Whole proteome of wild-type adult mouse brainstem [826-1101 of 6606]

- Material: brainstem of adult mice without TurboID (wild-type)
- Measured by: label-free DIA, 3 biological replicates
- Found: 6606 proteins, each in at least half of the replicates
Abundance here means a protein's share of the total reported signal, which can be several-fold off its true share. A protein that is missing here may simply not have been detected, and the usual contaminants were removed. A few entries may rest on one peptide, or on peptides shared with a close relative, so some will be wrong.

| Rank | Gene | Accession | Protein | Amount (ppm) |
| --- | --- | --- | --- | --- |
| 826 | Gss | P51855 | Glutathione synthetase | 140 |
| 827 | Matr3 | Q8K310 | Matrin-3 | 140 |
| 828 | Rps13 | P62301 | Small ribosomal subunit protein uS15 | 140 |
| 829 | Sirpa | P97797 | Tyrosine-protein phosphatase non-receptor type substrate 1 | 140 |
| 830 | Cfap418 | Q3UJP5 | Cilia- and flagella-associated protein 418 | 140 |
| 831 | Srcin1 | Q9QWI6 | SRC kinase signaling inhibitor 1 | 140 |
| 832 | G6pdx | Q00612 | Glucose-6-phosphate 1-dehydrogenase X | 140 |
| 833 | Fam98a | Q3TJZ6 | Protein FAM98A | 140 |
| 834 | Acsl1 | P41216 | Long-chain-fatty-acid--CoA ligase 1 | 140 |
| 835 | Sae1 | Q9R1T2 | SUMO-activating enzyme subunit 1 | 140 |
| 836 | Ncan | P55066 | Neurocan core protein | 140 |
| 837 | Rab5a | Q9CQD1 | Ras-related protein Rab-5A | 140 |
| 838 | Dnajc6 | Q80TZ3 | Auxilin | 140 |
| 839 | Cds2 | Q99L43 | Phosphatidate cytidylyltransferase 2 | 140 |
| 840 | Blvra | Q9CY64 | Biliverdin reductase A | 140 |
| 841 | Epb41l1 | Q9Z2H5 | Band 4.1-like protein 1 | 140 |
| 842 | Golim4 | Q8BXA1 | Golgi integral membrane protein 4 | 140 |
| 843 | Rps14 | P62264 | Small ribosomal subunit protein uS11 | 140 |
| 844 | Pomt2 | Q8BGQ4 | Protein O-mannosyl-transferase 2 | 140 |
| 845 | Mrps27 | Q8BK72 | Small ribosomal subunit protein mS27 | 140 |
| 846 | Prrt2 | E9PUL5 | Proline-rich transmembrane protein 2 | 140 |
| 847 | Sorbs2 | Q3UTJ2 | Sorbin and SH3 domain-containing protein 2 | 140 |
| 848 | Glrx3 | Q9CQM9 | Glutaredoxin-3 | 140 |
| 849 | Unc5b | Q8K1S3 | Netrin receptor UNC5B | 140 |
| 850 | H1-5 | P43276 | Histone H1.5 | 140 |
| 851 | Alcam | Q61490 | CD166 antigen | 140 |
| 852 | Plpp3 | Q99JY8 | Phospholipid phosphatase 3 | 140 |
| 853 | Pgp | Q8CHP8 | Glycerol-3-phosphate phosphatase | 140 |
| 854 | Rpl10a | P53026 | Large ribosomal subunit protein uL1 | 140 |
| 855 | Rps12 | P63323 | Small ribosomal subunit protein eS12 | 140 |
| 856 | Atp4a | Q64436 | Potassium-transporting ATPase alpha chain 1 | 140 |
| 857 | Hdgfl3 | Q9JMG7 | Hepatoma-derived growth factor-related protein 3 | 140 |
| 858 | Rps8 | P62242 | Small ribosomal subunit protein eS8 | 140 |
| 859 | Cops8 | Q8VBV7 | COP9 signalosome complex subunit 8 | 140 |
| 860 | Atp8a1 | P70704 | Phospholipid-transporting ATPase IA | 140 |
| 861 | Pabpc1 | P29341 | Polyadenylate-binding protein 1 | 140 |
| 862 | Asns | Q61024 | Asparagine synthetase [glutamine-hydrolyzing] | 140 |
| 863 | Snx12 | O70493 | Sorting nexin-12 | 140 |
| 864 | Entpd5 | Q9WUZ9 | Ectonucleoside triphosphate diphosphohydrolase 5 | 130 |
| 865 | Tmod2 | Q9JKK7 | Tropomodulin-2 | 130 |
| 866 | Cdc42bpa | Q3UU96 | Serine/threonine-protein kinase MRCK alpha | 130 |
| 867 | Actn4 | P57780 | Alpha-actinin-4 | 130 |
| 868 | Gmfb | Q9CQI3 | Glia maturation factor beta | 130 |
| 869 | Fads2 | Q9Z0R9 | Acyl-CoA 6-desaturase | 130 |
| 870 | Mtnd4 | P03911 | NADH-ubiquinone oxidoreductase chain 4 | 130 |
| 871 | Gk | Q64516 | Glycerol kinase | 130 |
| 872 | Lxn | P70202 | Latexin | 130 |
| 873 | Arl8b | Q9CQW2 | ADP-ribosylation factor-like protein 8B | 130 |
| 874 | Ndufb1 | P0DN34 | NADH dehydrogenase [ubiquinone] 1 beta subcomplex subunit 1 | 130 |
| 875 | Sec22b | O08547 | Vesicle-trafficking protein SEC22b | 130 |
| 876 | Tln1 | P26039 | Talin-1 | 130 |
| 877 | Maob | Q8BW75 | Amine oxidase [flavin-containing] B | 130 |
| 878 | Hcn2 | O88703 | Potassium/sodium hyperpolarization-activated cyclic nucleotide-gated channel 2 | 130 |
| 879 | Cntn2 | Q61330 | Contactin-2 | 130 |
| 880 | Kif2c | Q922S8 | Kinesin-like protein KIF2C | 130 |
| 881 | Cdh22 | Q9WTP5 | Cadherin-22 | 130 |
| 882 | Ugp2 | Q91ZJ5 | UTP--glucose-1-phosphate uridylyltransferase | 130 |
| 883 | Ctbp1 | O88712 | C-terminal-binding protein 1 | 130 |
| 884 | Tardbp | Q921F2 | TAR DNA-binding protein 43 | 130 |
| 885 | Ociad1 | Q9CRD0 | OCIA domain-containing protein 1 | 130 |
| 886 | Ccnq | Q8QZR8 | Cyclin-Q | 130 |
| 887 | Hnrnpc | Q9Z204 | Heterogeneous nuclear ribonucleoproteins C1/C2 | 130 |
| 888 | Micos10 | Q7TNS2 | MICOS complex subunit Mic10 | 130 |
| 889 | Arpc3 | Q9JM76 | Actin-related protein 2/3 complex subunit 3 | 130 |
| 890 | Srsf3 | P84104 | Serine/arginine-rich splicing factor 3 | 130 |
| 891 | Nap1l4 | Q78ZA7 | Nucleosome assembly protein 1-like 4 | 130 |
| 892 | Wdr45 | Q91VM3 | WD repeat domain phosphoinositide-interacting protein 4 | 130 |
| 893 | Ehd3 | Q9QXY6 | EH domain-containing protein 3 | 130 |
| 894 | Smg8 | Q8VE18 | Nonsense-mediated mRNA decay factor SMG8 | 130 |
| 895 | Mtnd1 | P03888 | NADH-ubiquinone oxidoreductase chain 1 | 130 |
| 896 | Prph | P15331 | Peripherin | 130 |
| 897 | Vps45 | P97390 | Vacuolar protein sorting-associated protein 45 | 130 |
| 898 | Dad1 | P61804 | Dolichyl-diphosphooligosaccharide--protein glycosyltransferase subunit DAD1 | 130 |
| 899 | Tpm4 | Q6IRU2 | Tropomyosin alpha-4 chain | 130 |
| 900 | Cap1 | P40124 | Adenylyl cyclase-associated protein 1 | 130 |
| 901 | Eif2s2 | Q99L45 | Eukaryotic translation initiation factor 2 subunit 2 | 130 |
| 902 | Snph | Q80U23 | Syntaphilin | 130 |
| 903 | Idi1 | P58044 | Isopentenyl-diphosphate Delta-isomerase 1 | 130 |
| 904 | Hnrnpll | Q921F4 | Heterogeneous nuclear ribonucleoprotein L-like | 130 |
| 905 | Ddx39b | Q9Z1N5 | Spliceosome RNA helicase Ddx39b | 130 |
| 906 | Rab8b | P61028 | Ras-related protein Rab-8B | 130 |
| 907 | Sccpdh | Q8R127 | Saccharopine dehydrogenase-like oxidoreductase | 130 |
| 908 | Phyhip | Q8K0S0 | Phytanoyl-CoA hydroxylase-interacting protein | 130 |
| 909 | Mrpl10 | Q3TBW2 | Large ribosomal subunit protein uL10m | 130 |
| 910 | Pcbp2 | Q61990 | Poly(rC)-binding protein 2 | 130 |
| 911 | Rps25 | P62852 | Small ribosomal subunit protein eS25 | 130 |
| 912 | Mapk3 | Q63844 | Mitogen-activated protein kinase 3 | 130 |
| 913 | Slc13a1 | Q9JHI4 | Solute carrier family 13 member 1 | 130 |
| 914 | Rab5c | P35278 | Ras-related protein Rab-5C | 130 |
| 915 | Ppt1 | O88531 | Palmitoyl-protein thioesterase 1 | 130 |
| 916 | Cyfip2 | Q5SQX6 | Cytoplasmic FMR1-interacting protein 2 | 130 |
| 917 | Prnp | P04925 | Major prion protein | 130 |
| 918 | Ppp1r7 | Q3UM45 | Protein phosphatase 1 regulatory subunit 7 | 130 |
| 919 | Pak3 | Q61036 | Serine/threonine-protein kinase PAK 3 | 130 |
| 920 | Cacybp | Q9CXW3 | Calcyclin-binding protein | 130 |
| 921 | Sparcl1 | P70663 | SPARC-like protein 1 | 130 |
| 922 | Csnk2a1 | Q60737 | Casein kinase II subunit alpha | 120 |
| 923 | Hnrnpab | Q99020 | Heterogeneous nuclear ribonucleoprotein A/B | 120 |
| 924 | Enpp6 | Q8BGN3 | Glycerophosphocholine cholinephosphodiesterase ENPP6 | 120 |
| 925 | Pak2 | Q8CIN4 | Serine/threonine-protein kinase PAK 2 | 120 |
| 926 | Cntfr | O88507 | Ciliary neurotrophic factor receptor subunit alpha | 120 |
| 927 | Cd200 | O54901 | OX-2 membrane glycoprotein | 120 |
| 928 | Ftl1 | P29391 | Ferritin light chain 1 | 120 |
| 929 | Camk2d | Q6PHZ2 | Calcium/calmodulin-dependent protein kinase type II subunit delta | 120 |
| 930 | Dip2a | Q8BWT5 | Disco-interacting protein 2 homolog A | 120 |
| 931 | Anp32a | O35381 | Acidic leucine-rich nuclear phosphoprotein 32 family member A | 120 |
| 932 | Psmb7 | P70195 | Proteasome subunit beta type-7 | 120 |
| 933 | Ndufaf3 | Q9JKL4 | NADH dehydrogenase [ubiquinone] 1 alpha subcomplex assembly factor 3 | 120 |
| 934 | Rpl8 | P62918 | Large ribosomal subunit protein uL2 | 120 |
| 935 | Hsd17b4 | P51660 | Peroxisomal multifunctional enzyme type 2 | 120 |
| 936 | Cpne6 | Q9Z140 | Copine-6 | 120 |
| 937 | Ranbp1 | P34022 | Ran-specific GTPase-activating protein | 120 |
| 938 | Tab2 | Q99K90 | TGF-beta-activated kinase 1 and MAP3K7-binding protein 2 | 120 |
| 939 | Pip5k1c | O70161 | Phosphatidylinositol 4-phosphate 5-kinase type-1 gamma | 120 |
| 940 | Slc16a1 | P53986 | Monocarboxylate transporter 1 | 120 |
| 941 | Rps4x | P62702 | Small ribosomal subunit protein eS4 | 120 |
| 942 | Blmh | Q8R016 | Bleomycin hydrolase | 120 |
| 943 | Stx17 | Q9D0I4 | Syntaxin-17 | 120 |
| 944 | Nova1 | Q9JKN6 | RNA-binding protein Nova-1 | 120 |
| 945 | Gpd1l | Q3ULJ0 | Glycerol-3-phosphate dehydrogenase 1-like protein | 120 |
| 946 | Hnrnpdl | Q9Z130 | Heterogeneous nuclear ribonucleoprotein D-like | 120 |
| 947 | Septin2 | P42208 | Septin-2 | 120 |
| 948 | Add3 | Q9QYB5 | Gamma-adducin | 120 |
| 949 | Ank3 | G5E8K5 | Ankyrin-3 | 120 |
| 950 | Mecp2 | Q9Z2D6 | Methyl-CpG-binding protein 2 | 120 |
| 951 | Capns1 | O88456 | Calpain small subunit 1 | 120 |
| 952 | Mtnd5 | P03921 | NADH-ubiquinone oxidoreductase chain 5 | 120 |
| 953 | Nedd8 | P29595 | Ubiquitin-like protein NEDD8 | 120 |
| 954 | Shfl | Q8CAK3 | Shiftless antiviral inhibitor of ribosomal frameshifting protein homolog | 120 |
| 955 | Nae1 | Q8VBW6 | NEDD8-activating enzyme E1 regulatory subunit | 120 |
| 956 | Cops6 | O88545 | COP9 signalosome complex subunit 6 | 120 |
| 957 | Atl1 | Q8BH66 | Atlastin-1 | 120 |
| 958 | Sppl2b | Q3TD49 | Signal peptide peptidase-like 2B | 120 |
| 959 | Dclk2 | Q6PGN3 | Serine/threonine-protein kinase DCLK2 | 120 |
| 960 | Ruvbl2 | Q9WTM5 | RuvB-like 2 | 120 |
| 961 | Use1 | Q9CQ56 | Vesicle transport protein USE1 | 120 |
| 962 | Arpc1a | Q9R0Q6 | Actin-related protein 2/3 complex subunit 1A | 120 |
| 963 | Cnpy2 | Q9QXT0 | Protein canopy homolog 2 | 120 |
| 964 | Prph2 | P15499 | Peripherin-2 | 120 |
| 965 | Wdfy3 | Q6VNB8 | WD repeat and FYVE domain-containing protein 3 | 120 |
| 966 | Kcnc3 | Q63959 | Voltage-gated potassium channel KCNC3 | 120 |
| 967 | Lgi1 | Q9JIA1 | Leucine-rich glioma-inactivated protein 1 | 120 |
| 968 | Arrb1 | Q8BWG8 | Beta-arrestin-1 | 120 |
| 969 | Csnk2b | P67871 | Casein kinase II subunit beta | 120 |
| 970 | Coro1a | O89053 | Coronin-1A | 120 |
| 971 | Ctnna3 | Q65CL1 | Catenin alpha-3 | 120 |
| 972 | Slc1a4 | O35874 | Neutral amino acid transporter A | 120 |
| 973 | Micos13 | Q8R404 | MICOS complex subunit MIC13 | 120 |
| 974 | Cttn | Q60598 | Src substrate cortactin | 120 |
| 975 | Scp2 | P32020 | Sterol carrier protein 2 | 120 |
| 976 | Ubxn2b | Q0KL01 | UBX domain-containing protein 2B | 120 |
| 977 | Set | Q9EQU5 | Protein SET | 120 |
| 978 | Septin11 | Q8C1B7 | Septin-11 | 120 |
| 979 | Kif2a | P28740 | Kinesin-like protein KIF2A | 120 |
| 980 | Serpina3n | Q91WP6 | Serine protease inhibitor A3N | 120 |
| 981 | Lamp5 | Q9D387 | Lysosome-associated membrane glycoprotein 5 | 120 |
| 982 | Tceal3 | Q8R0A5 | Transcription elongation factor A protein-like 3 | 120 |
| 983 | Nf1 | Q04690 | Neurofibromin | 110 |
| 984 | Gars1 | Q9CZD3 | Glycine--tRNA ligase | 110 |
| 985 | Psmb2 | Q9R1P3 | Proteasome subunit beta type-2 | 110 |
| 986 | Syncrip | Q7TMK9 | Heterogeneous nuclear ribonucleoprotein Q | 110 |
| 987 | Igfbp5 | Q07079 | Insulin-like growth factor-binding protein 5 | 110 |
| 988 | Stx1a | O35526 | Syntaxin-1A | 110 |
| 989 | Pex5l | Q8C437 | PEX5-related protein | 110 |
| 990 | Rps18 | P62270 | Small ribosomal subunit protein uS13 | 110 |
| 991 | Tecr | Q9CY27 | Very-long-chain enoyl-CoA reductase | 110 |
| 992 | Fsd1 | Q7TPM6 | Fibronectin type III and SPRY domain-containing protein 1 | 110 |
| 993 | Hint2 | Q9D0S9 | Adenosine 5'-monophosphoramidase HINT2 | 110 |
| 994 | Jam3 | Q9D8B7 | Junctional adhesion molecule C | 110 |
| 995 | Ptms | Q9D0J8 | Parathymosin | 110 |
| 996 | Shcbp1l | Q3TTP0 | Testicular spindle-associated protein SHCBP1L | 110 |
| 997 | Ubqln2 | Q9QZM0 | Ubiquilin-2 | 110 |
| 998 | Abcd2 | Q61285 | ATP-binding cassette sub-family D member 2 | 110 |
| 999 | Tsn | Q62348 | Translin | 110 |
| 1000 | Tsc1 | Q9EP53 | Hamartin | 110 |
| 1001 | Rps27 | Q6ZWU9 | Small ribosomal subunit protein eS27 | 110 |
| 1002 | Nudc | O35685 | Nuclear migration protein nudC | 110 |
| 1003 | Rps28 | P62858 | Small ribosomal subunit protein eS28 | 110 |
| 1004 | Stk39 | Q9Z1W9 | STE20/SPS1-related proline-alanine-rich protein kinase | 110 |
| 1005 | Pycr3 | Q9DCC4 | Pyrroline-5-carboxylate reductase 3 | 110 |
| 1006 | Gng12 | Q9DAS9 | Guanine nucleotide-binding protein G(I)/G(S)/G(O) subunit gamma-12 | 110 |
| 1007 | Tcerg1 | Q8CGF7 | Transcription elongation regulator 1 | 110 |
| 1008 | Psmb1 | O09061 | Proteasome subunit beta type-1 | 110 |
| 1009 | Tomm34 | Q9CYG7 | Mitochondrial import receptor subunit TOM34 | 110 |
| 1010 | Rad23b | P54728 | UV excision repair protein RAD23 homolog B | 110 |
| 1011 | Acaca | Q5SWU9 | Acetyl-CoA carboxylase 1 | 110 |
| 1012 | Txnl1 | Q8CDN6 | Thioredoxin-like protein 1 | 110 |
| 1013 | Purb | O35295 | Transcriptional regulator protein Pur-beta | 110 |
| 1014 | Them4 | Q3UUI3 | Acyl-coenzyme A thioesterase THEM4 | 110 |
| 1015 | Cpm | Q80V42 | Carboxypeptidase M | 110 |
| 1016 | Mlc1 | Q8VHK5 | Membrane protein MLC1 | 110 |
| 1017 | Aak1 | Q3UHJ0 | AP2-associated protein kinase 1 | 110 |
| 1018 | Snap47 | Q8R570 | Synaptosomal-associated protein 47 | 110 |
| 1019 | Actn1 | Q7TPR4 | Alpha-actinin-1 | 110 |
| 1020 | Hdgf | P51859 | Hepatoma-derived growth factor | 110 |
| 1021 | Grm3 | Q9QYS2 | Metabotropic glutamate receptor 3 | 110 |
| 1022 | Tmed10 | Q9D1D4 | Transmembrane emp24 domain-containing protein 10 | 110 |
| 1023 | Prkcsh | O08795 | Glucosidase 2 subunit beta | 110 |
| 1024 | Sri | Q6P069 | Sorcin | 110 |
| 1025 | Psap | Q61207 | Prosaposin | 110 |
| 1026 | Uba3 | Q8C878 | NEDD8-activating enzyme E1 catalytic subunit | 110 |
| 1027 | Gnaz | O70443 | Guanine nucleotide-binding protein G(z) subunit alpha | 110 |
| 1028 | Rpl3 | P27659 | Large ribosomal subunit protein uL3 | 110 |
| 1029 | Lmnb2 | P21619 | Lamin-B2 | 110 |
| 1030 | Cadm1 | Q8R5M8 | Cell adhesion molecule 1 | 110 |
| 1031 | Hnrnpa0 | Q9CX86 | Heterogeneous nuclear ribonucleoprotein A0 | 110 |
| 1032 | Iqsec1 | Q8R0S2 | IQ motif and SEC7 domain-containing protein 1 | 110 |
| 1033 | Eif5a2 | Q8BGY2 | Eukaryotic translation initiation factor 5A-2 | 110 |
| 1034 | Impact | O55091 | Protein IMPACT | 110 |
| 1035 | Chchd6 | Q91VN4 | MICOS complex subunit Mic25 | 110 |
| 1036 | Rpl9 | P51410 | Large ribosomal subunit protein uL6 | 110 |
| 1037 | Efna2 | P52801 | Ephrin-A2 | 110 |
| 1038 | Adk | P55264 | Adenosine kinase | 110 |
| 1039 | Prepl | Q8C167 | Prolyl endopeptidase-like | 110 |
| 1040 | Echdc1 | Q9D9V3 | Ethylmalonyl-CoA decarboxylase | 110 |
| 1041 | Dctn1 | O08788 | Dynactin subunit 1 | 110 |
| 1042 | Pdia6 | Q922R8 | Protein disulfide-isomerase A6 | 110 |
| 1043 | Nutf2 | P61971 | Nuclear transport factor 2 | 110 |
| 1044 | Ddx1 | Q91VR5 | ATP-dependent RNA helicase DDX1 | 110 |
| 1045 | Akr1b7 | P21300 | Aldo-keto reductase family 1 member B7 | 110 |
| 1046 | Srsf7 | Q8BL97 | Serine/arginine-rich splicing factor 7 | 110 |
| 1047 | Mal2 | Q8BI08 | Protein MAL2 | 110 |
| 1048 | Rap2a | Q80ZJ1 | Ras-related protein Rap-2a | 110 |
| 1049 | Prpsap2 | Q8R574 | Phosphoribosyl pyrophosphate synthase-associated protein 2 | 110 |
| 1050 | Phex | P70669 | Phosphate-regulating neutral endopeptidase PHEX | 110 |
| 1051 | Dync1i1 | O88485 | Cytoplasmic dynein 1 intermediate chain 1 | 110 |
| 1052 | Get3 | O54984 | ATPase GET3 | 110 |
| 1053 | Rpl6 | P47911 | Large ribosomal subunit protein eL6 | 110 |
| 1054 | Nek2 | O35942 | Serine/threonine-protein kinase Nek2 | 110 |
| 1055 | Rhot1 | Q8BG51 | Mitochondrial Rho GTPase 1 | 110 |
| 1056 | Erp29 | P57759 | Endoplasmic reticulum resident protein 29 | 110 |
| 1057 | Pla2g10 | Q9QXX3 | Group 10 secretory phospholipase A2 | 110 |
| 1058 | Rpl31 | P62900 | Large ribosomal subunit protein eL31 | 100 |
| 1059 | Macroh2a2 | Q8CCK0 | Core histone macro-H2A.2 | 100 |
| 1060 | Isl2 | Q9CXV0 | Insulin gene enhancer protein ISL-2 | 100 |
| 1061 | M6pr | P24668 | Cation-dependent mannose-6-phosphate receptor | 100 |
| 1062 | Dhrs1 | Q99L04 | Dehydrogenase/reductase SDR family member 1 | 100 |
| 1063 | Phpt1 | Q9DAK9 | 14 kDa phosphohistidine phosphatase | 100 |
| 1064 | Ctnna2 | Q61301 | Catenin alpha-2 | 100 |
| 1065 | Myl12b | Q3THE2 | Myosin regulatory light chain 12B | 100 |
| 1066 | Cd99l2 | Q8BIF0 | CD99 antigen-like protein 2 | 100 |
| 1067 | Bphl | Q8R164 | Serine hydrolase BPHL | 100 |
| 1068 | Gprc5b | Q923Z0 | G-protein coupled receptor family C group 5 member B | 100 |
| 1069 | Wbp2 | P97765 | WW domain-binding protein 2 | 100 |
| 1070 | Akr1b8 | P45377 | Aldose reductase-related protein 2 | 100 |
| 1071 | Slc9a6 | A1L3P4 | Sodium/hydrogen exchanger 6 | 100 |
| 1072 | Ap3m2 | Q8R2R9 | AP-3 complex subunit mu-2 | 100 |
| 1073 | Prkar1a | Q9DBC7 | cAMP-dependent protein kinase type I-alpha regulatory subunit | 100 |
| 1074 | Lmnb1 | P14733 | Lamin-B1 | 100 |
| 1075 | Lgals1 | P16045 | Galectin-1 | 100 |
| 1076 | Glra1 | Q64018 | Glycine receptor subunit alpha-1 | 100 |
| 1077 | Caskin1 | Q6P9K8 | Caskin-1 | 100 |
| 1078 | Msn | P26041 | Moesin | 100 |
| 1079 | Lgalsl | Q8VED9 | Galectin-related protein | 100 |
| 1080 | Eif3j1 | Q3UGC7 | Eukaryotic translation initiation factor 3 subunit J-A | 100 |
| 1081 | Gcn1 | E9PVA8 | Stalled ribosome sensor GCN1 | 100 |
| 1082 | Slc25a25 | A2ASZ8 | Mitochondrial adenyl nucleotide antiporter SLC25A25 | 100 |
| 1083 | Pals2 | Q9JLB0 | Protein PALS2 | 100 |
| 1084 | Mtarc2 | Q922Q1 | Mitochondrial amidoxime reducing component 2 | 100 |
| 1085 | Arhgef12 | Q8R4H2 | Rho guanine nucleotide exchange factor 12 | 100 |
| 1086 | Rpl5 | P47962 | Large ribosomal subunit protein uL18 | 100 |
| 1087 | Czib | Q8BHG2 | CXXC motif containing zinc binding protein | 100 |
| 1088 | Xpo1 | Q6P5F9 | Exportin-1 | 100 |
| 1089 | Prmt1 | Q9JIF0 | Protein arginine N-methyltransferase 1 | 100 |
| 1090 | Vps29 | Q9QZ88 | Vacuolar protein sorting-associated protein 29 | 100 |
| 1091 | Arf1 | P84078 | ADP-ribosylation factor 1 | 100 |
| 1092 | Dpysl4 | O35098 | Dihydropyrimidinase-related protein 4 | 100 |
| 1093 | Wasf1 | Q8R5H6 | Actin-binding protein WASF1 | 100 |
| 1094 | Nebl | Nebl |  | 100 |
| 1095 | Cdk5 | P49615 | Cyclin-dependent kinase 5 | 100 |
| 1096 | Rpl18 | P35980 | Large ribosomal subunit protein eL18 | 100 |
| 1097 | Sh3bgrl2 | Q8BG73 | SH3 domain-binding glutamic acid-rich-like protein 2 | 100 |
| 1098 | Tsnax | Q9QZE7 | Translin-associated protein X | 100 |
| 1099 | Gsn | P13020 | Gelsolin | 100 |
| 1100 | Vac14 | Q80WQ2 | Protein VAC14 homolog | 100 |
| 1101 | Ces3b | Q8VCU1 | Carboxylesterase 3B | 100 |